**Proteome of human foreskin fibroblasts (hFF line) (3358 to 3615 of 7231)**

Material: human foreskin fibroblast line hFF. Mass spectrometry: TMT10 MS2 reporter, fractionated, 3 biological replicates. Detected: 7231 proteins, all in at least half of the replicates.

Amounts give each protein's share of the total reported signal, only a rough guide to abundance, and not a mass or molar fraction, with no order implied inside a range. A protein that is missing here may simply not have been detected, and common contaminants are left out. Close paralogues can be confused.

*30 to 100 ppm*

| gene | protein |
| --- | --- |
| AARS2 | Alanine--tRNA ligase, mitochondrial |
| AARSD1 | Alanyl-tRNA editing protein Aarsd1 |
| ABCD1 | ATP-binding cassette sub-family D member 1 |
| ABT1 | Activator of basal transcription 1 |
| ACAT2 | Acetyl-CoA acetyltransferase, cytosolic |
| ADAM17 | Disintegrin and metalloproteinase domain-containing protein 17 |
| ANAPC1 | Anaphase-promoting complex subunit 1 |
| ANKRD11 | Ankyrin repeat domain-containing protein 11 |
| ANKRD28 | Serine/threonine-protein phosphatase 6 regulatory ankyrin repeat subunit A |
| APBB2 | Amyloid beta precursor protein binding family B member 2 |
| APRT | Adenine phosphoribosyltransferase |
| ARF5 | ADP-ribosylation factor 5 |
| ARSB | Arylsulfatase B |
| ASCC1 | Activating signal cointegrator 1 complex subunit 1 |
| ATAD1 | Outer mitochondrial transmembrane helix translocase |
| ATF2 | Cyclic AMP-dependent transcription factor ATF-2 |
| ATL2 | Atlastin-2 |
| ATP13A3 | Polyamine-transporting ATPase 13A3 |
| ATP1B3 | Sodium/potassium-transporting ATPase subunit beta-3 |
| AXL | Tyrosine-protein kinase receptor UFO |
| B4GALT7 | Beta-1,4-galactosyltransferase 7 |
| BCL2L13 | Bcl-2-like protein 13 |
| BPNT2 | Golgi-resident adenosine 3',5'-bisphosphate 3'-phosphatase |
| BRIX1 | Ribosome biogenesis protein BRX1 homolog |
| C12orf57 | Protein C10 |
| C17orf75 | Protein Njmu-R1 |
| CCDC9 | Coiled-coil domain-containing protein 9 |
| CCZ1/CCZ1B | Vacuolar fusion protein CCZ1 homolog |
| CDC16 | Cell division cycle protein 16 homolog |
| CDC34 | Ubiquitin-conjugating enzyme E2 R1 |
| CDK13 | Cyclin-dependent kinase 13 |
| CEP135 | Centrosomal protein of 135 kDa |
| CEP41 | Centrosomal protein of 41 kDa |
| CFAP298 | Cilia- and flagella-associated protein 298 |
| CHD3 | Chromodomain-helicase-DNA-binding protein 3 |
| CHMP3 | Charged multivesicular body protein 3 |
| CISD2 | CDGSH iron-sulfur domain-containing protein 2 |
| CKAP2 | Cytoskeleton-associated protein 2 |
| CLPP | ATP-dependent Clp protease proteolytic subunit, mitochondrial |
| CLPTM1 | Putative lipid scramblase CLPTM1 |
| CLPTM1L | Lipid scramblase CLPTM1L |
| CMAS | N-acylneuraminate cytidylyltransferase |
| CNPY3 | Protein canopy homolog 3 |
| COA7 | Cytochrome c oxidase assembly factor 7 |
| COG3 | Conserved oligomeric Golgi complex subunit 3 |
| COIL | Coilin |
| COL11A1 | Collagen alpha-1(XI) chain |
| COL7A1 | Collagen alpha-1(VII) chain |
| CXCL12 | Stromal cell-derived factor 1 |
| CYC1 | Cytochrome c1, heme protein, mitochondrial |
| CYCS | Cytochrome c |
| DAG1 | Dystroglycan 1 |
| DCAF13 | DDB1- and CUL4-associated factor 13 |
| DCTN5 | Dynactin subunit 5 |
| DDI2 | Protein DDI1 homolog 2 |
| DPCD | Protein DPCD |
| DUT | Deoxyuridine 5'-triphosphate nucleotidohydrolase, mitochondrial |
| EARS2 | Nondiscriminating glutamyl-tRNA synthetase EARS2, mitochondrial |
| EEF1E1 | Eukaryotic translation elongation factor 1 epsilon-1 |
| EIF2B5 | Translation initiation factor eIF2B subunit epsilon |
| EOGT | EGF domain-specific O-linked N-acetylglucosamine transferase |
| EP400 | E1A-binding protein p400 |
| EPHB2 | Ephrin type-B receptor 2 |
| ERBB2 | Receptor tyrosine-protein kinase erbB-2 |
| FADS2 | Acyl-CoA 6-desaturase |
| FAM111B | Serine protease FAM111B |
| FANCD2 | Fanconi anemia group D2 protein |
| FECH | Ferrochelatase, mitochondrial |
| FN3KRP | Ketosamine-3-kinase |
| FRYL | Protein furry homolog-like |
| FYTTD1 | UAP56-interacting factor |
| GATAD2B | Transcriptional repressor p66-beta |
| GATB | Glutamyl-tRNA(Gln) amidotransferase subunit B, mitochondrial |
| GCOM1 | DNA-directed RNA polymerase II subunit GRINL1A |
| GET4 | Golgi to ER traffic protein 4 homolog |
| GGA1 | ADP-ribosylation factor-binding protein GGA1 |
| GIPC1 | PDZ domain-containing protein GIPC1 |
| GK/GK3 | Glycerol kinase |
| GLA | Alpha-galactosidase A |
| GLYR1 | Cytokine-like nuclear factor N-PAC |
| GNAQ | Guanine nucleotide-binding protein G(q) subunit alpha |
| GOLGA7 | Golgin subfamily A member 7 |
| GOLPH3L | Golgi phosphoprotein 3-like |
| GPAT4 | Glycerol-3-phosphate acyltransferase 4 |
| GPATCH1 | G patch domain-containing protein 1 |
| GPT2 | Alanine aminotransferase 2 |
| GTPBP1 | GTP-binding protein 1 |
| HECTD3 | E3 ubiquitin-protein ligase HECTD3 |
| HEG1 | Protein HEG homolog 1 |
| HGFAC | Hepatocyte growth factor activator serine protease |
| HGH1 | Protein HGH1 homolog |
| HLA-E | HLA class I histocompatibility antigen, alpha chain E |
| HPF1 | Histone PARylation factor 1 |
| IFT140 | Intraflagellar transport protein 140 homolog |
| IFT27 | Intraflagellar transport protein 27 homolog |
| ING3 | Inhibitor of growth protein 3 |
| INTS3 | Integrator complex subunit 3 |
| INTS4 | Integrator complex subunit 4 |
| INTS9 | Integrator complex subunit 9 |
| IQSEC1 | IQ motif and SEC7 domain-containing protein 1 |
| IRS2 | Insulin receptor substrate 2 |
| IST1 | IST1 homolog |
| ISY1 | Pre-mRNA-splicing factor ISY1 homolog |
| ITM2C | Integral membrane protein 2C |
| KCMF1 | E3 ubiquitin-protein ligase KCMF1 |
| KIAA1217 | Sickle tail protein homolog |
| LHPP | Phospholysine phosphohistidine inorganic pyrophosphate phosphatase |
| LRRC42 | Leucine-rich repeat-containing protein 42 |
| LSM12 | Protein LSM12 |
| LSM2 | U6 snRNA-associated Sm-like protein LSm2 |
| LTV1 | Protein LTV1 homolog |
| LYPLA1 | Acyl-protein thioesterase 1 |
| MAGED4 | Melanoma-associated antigen D4 |
| MAP1LC3B/MAP1LC3B2 | Microtubule-associated protein 1 light chain 3 beta |
| MATN2 | Matrilin-2 |
| MECR | Enoyl-[acyl-carrier-protein] reductase, mitochondrial |
| MED23 | Mediator of RNA polymerase II transcription subunit 23 |
| MICU2 | Calcium uptake protein 2, mitochondrial |
| MIOS | GATOR2 complex protein MIOS |
| MKRN2 | E3 ubiquitin-protein ligase makorin-2 |
| MMS19 | MMS19 nucleotide excision repair protein homolog |
| MRPL17 | Large ribosomal subunit protein bL17m |
| MRPL21 | Large ribosomal subunit protein bL21m |
| MRPL41 | Large ribosomal subunit protein mL41 |
| MSRB3 | Methionine-R-sulfoxide reductase B3 |
| MTIF2 | Translation initiation factor IF-2, mitochondrial |
| MTMR2 | Phosphatidylinositol-3,5-bisphosphate 3-phosphatase MTMR2 |
| MTX2 | Metaxin-2 |
| MYH14 | Myosin-14 |
| NAE1 | NEDD8-activating enzyme E1 regulatory subunit |
| NARS2 | Asparaginyl-tRNA synthetase |
| NDUFA2 | NADH dehydrogenase [ubiquinone] 1 alpha subcomplex subunit 2 |
| NDUFS7 | NADH dehydrogenase [ubiquinone] iron-sulfur protein 7, mitochondrial |
| NECTIN2 | Nectin-2 |
| NEDD4L | E3 ubiquitin-protein ligase NEDD4-like |
| NFAT5 | Nuclear factor of activated T-cells 5 |
| NFX1 | Transcriptional repressor NF-X1 |
| NHERF1 | Na(+)/H(+) exchange regulatory cofactor NHE-RF1 |
| NLE1 | Notchless protein homolog 1 |
| NOB1 | RNA-binding protein NOB1 |
| NOL9 | Polynucleotide 5'-hydroxyl-kinase NOL9 |
| NOP9 | Nucleolar protein 9 |
| NR2F6 | Nuclear receptor subfamily 2 group F member 6 |
| NT5DC2 | 5'-nucleotidase domain-containing protein 2 |
| NUP35 | Nucleoporin NUP35 |
| NUP62 | Nuclear pore glycoprotein p62 |
| OBI1 | ORC ubiquitin ligase 1 |
| OBSL1 | Obscurin-like protein 1 |
| OXTR | Oxytocin receptor |
| PCDH18 | Protocadherin-18 |
| PDCD6 | Programmed cell death protein 6 |
| PELP1 | Proline-, glutamic acid- and leucine-rich protein 1 |
| PEX19 | Peroxisomal biogenesis factor 19 |
| PHACTR4 | Phosphatase and actin regulator 4 |
| PHF5A | PHD finger-like domain-containing protein 5A |
| PHF6 | PHD finger protein 6 |
| PIK3R1 | Phosphatidylinositol 3-kinase regulatory subunit alpha |
| PLEKHM2 | Pleckstrin homology domain-containing family M member 2 |
| PNISR | Arginine/serine-rich protein PNISR |
| PNP | Purine nucleoside phosphorylase |
| POGZ | Pogo transposable element with ZNF domain |
| POLR2C | DNA-directed RNA polymerase II subunit RPB3 |
| POLR2E | DNA-directed RNA polymerases I, II, and III subunit RPABC1 |
| POLR2G | DNA-directed RNA polymerase II subunit RPB7 |
| POM121 | Nuclear envelope pore membrane protein POM 121 |
| PPHLN1 | Periphilin 1 |
| PPT1 | Palmitoyl-protein thioesterase 1 |
| PQBP1 | Polyglutamine-binding protein 1 |
| PRSS12 | Neurotrypsin |
| PSMD10 | 26S proteasome non-ATPase regulatory subunit 10 |
| PSMG1 | Proteasome assembly chaperone 1 |
| PURA | Transcriptional activator protein Pur-alpha |
| QSOX2 | Sulfhydryl oxidase 2 |
| RAB22A | Ras-related protein Rab-22A |
| RAB24 | Ras-related protein Rab-24 |
| RAB8A | Ras-related protein Rab-8A |
| RABEPK | Rab9 effector protein with kelch motifs |
| RAP2C | Ras-related protein Rap-2c |
| RAPGEF6 | Rap guanine nucleotide exchange factor 6 |
| RASAL2 | Ras GTPase-activating protein nGAP |
| RAVER1 | Ribonucleoprotein PTB-binding 1 |
| RBPJ | Recombining binding protein suppressor of hairless |
| REPS1 | RalBP1-associated Eps domain-containing protein 1 |
| RMDN3 | Regulator of microtubule dynamics protein 3 |
| RNGTT | mRNA-capping enzyme |
| RPL37A | Large ribosomal subunit protein eL43 |
| RPP38 | Ribonuclease P protein subunit p38 |
| RRM2B | Ribonucleoside-diphosphate reductase subunit M2 B |
| RSBN1L | Lysine-specific demethylase RSBN1L |
| SAMM50 | Sorting and assembly machinery component 50 homolog |
| SAP30BP | SAP30-binding protein |
| SCAMP4 | Secretory carrier-associated membrane protein 4 |
| SCCPDH | Saccharopine dehydrogenase-like oxidoreductase |
| SDF2L1 | Stromal cell-derived factor 2-like protein 1 |
| SEL1L | Protein sel-1 homolog 1 |
| SELENOS | Selenoprotein S |
| SEMA7A | Semaphorin-7A |
| SETDB1 | Histone-lysine N-methyltransferase SETDB1 |
| SHTN1 | Shootin-1 |
| SLC17A5 | Sialin |
| SMAD2 | Mothers against decapentaplegic homolog 2 |
| SMARCB1 | SWI/SNF-related matrix-associated actin-dependent regulator of chromatin subfamily B member 1 |
| SMARCD1 | SWI/SNF-related matrix-associated actin-dependent regulator of chromatin subfamily D member 1 |
| SMNDC1 | Survival of motor neuron-related-splicing factor 30 |
| SMURF2 | E3 ubiquitin-protein ligase SMURF2 |
| SMYD5 | Protein-lysine N-trimethyltransferase SMYD5 |
| SNRPD3 | Small nuclear ribonucleoprotein Sm D3 |
| SNUPN | Snurportin-1 |
| SNX18 | Sorting nexin-18 |
| SPAST | Spastin |
| SPCS3 | Signal peptidase complex subunit 3 |
| SPG11 | Spatacsin |
| SRPK1 | SRSF protein kinase 1 |
| SSR3 | Translocon-associated protein subunit gamma |
| SUMO1 | Small ubiquitin-related modifier 1 |
| SVIL | Supervillin |
| TANC1 | Protein TANC1 |
| TCF25 | Ribosome quality control complex subunit TCF25 |
| TERF2IP | Telomeric repeat-binding factor 2-interacting protein 1 |
| THNSL1 | Threonine synthase-like 1 |
| THOC7 | THO complex subunit 7 |
| TIMP2 | Metalloproteinase inhibitor 2 |
| TK1 | Thymidine kinase, cytosolic |
| TMED4 | Transmembrane emp24 domain-containing protein 4 |
| TMEM209 | Transmembrane protein 209 |
| TMLHE | Trimethyllysine dioxygenase, mitochondrial |
| TMOD2 | Tropomodulin-2 |
| TMSB10 | Thymosin beta-10 |
| TNIK | TRAF2 and NCK-interacting protein kinase |
| TNPO2 | Transportin-2 |
| TOE1 | Target of EGR1 protein 1 |
| TOMM40 | Mitochondrial import receptor subunit TOM40 homolog |
| TPM1 |  |
| TRAM1 | Translocating chain-associated membrane protein 1 |
| TRAPPC12 | Trafficking protein particle complex subunit 12 |
| TRAPPC6B | Trafficking protein particle complex subunit 6B |
| TRIM16 | Tripartite motif-containing protein 16 |
| TST | Thiosulfate sulfurtransferase |
| TTK | Dual specificity protein kinase TTK |
| TXLNG | Gamma-taxilin |
| UBA3 | NEDD8-activating enzyme E1 catalytic subunit |
| UBE2I | SUMO-conjugating enzyme UBC9 |
| UBR1 | E3 ubiquitin-protein ligase UBR1 |
| UBR2 | E3 ubiquitin-protein ligase UBR2 |
| UBXN7 | UBX domain-containing protein 7 |
| UQCC2 | Ubiquinol-cytochrome c reductase complex assembly factor 2 |
| UQCRH | Cytochrome b-c1 complex subunit 6, mitochondrial |
| USP11 | Ubiquitin carboxyl-terminal hydrolase 11 |
| USP25 | Ubiquitin carboxyl-terminal hydrolase 25 |
| VIPAS39 | Spermatogenesis-defective protein 39 homolog |
| VKORC1 | Vitamin K epoxide reductase complex subunit 1 |
| VWA8 | von Willebrand factor A domain-containing protein 8 |
| WASHC2A | WASH complex subunit 2A |
| WASHC3 | WASH complex subunit 3 |
| WDR18 | WD repeat-containing protein 18 |
| WDR36 | WD repeat-containing protein 36 |
| WDR48 | WD repeat-containing protein 48 |
| YARS2 | Tyrosine--tRNA ligase, mitochondrial |